Title: atp8b1 (Phospholipid-transporting ATPase), Danio rerio

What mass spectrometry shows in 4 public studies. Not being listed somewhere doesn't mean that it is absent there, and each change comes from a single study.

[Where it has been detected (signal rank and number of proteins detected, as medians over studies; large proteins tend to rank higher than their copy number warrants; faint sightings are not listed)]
  larval trunk [rank 2400 of 5700 (1 study)]
  sperm [rank 2200 of 4700 (1 study)]
  embryo [rank 3100 of 5700 (2 studies, 1300 to 4900)]